# LOC489647 Uncharacterized protein, Canis lupus

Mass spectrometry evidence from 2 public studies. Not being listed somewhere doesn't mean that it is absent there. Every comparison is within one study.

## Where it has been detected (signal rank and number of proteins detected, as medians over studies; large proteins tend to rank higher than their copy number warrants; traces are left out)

- cerebrospinal fluid; rank 410 of 1000 (1 study)

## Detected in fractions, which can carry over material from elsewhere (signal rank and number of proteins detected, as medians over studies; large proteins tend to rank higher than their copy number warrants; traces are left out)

- blood serum, depleted of abundant proteins; rank 100 of 370 (1 study)
- cerebrospinal fluid, SEC fraction 5; rank 320 of 1200 (1 study)

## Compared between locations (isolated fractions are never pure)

- pooled cerebrospinal fluid from dogs; SEC fraction 3 vs SEC fraction 5: 8.8-fold lower (n=3)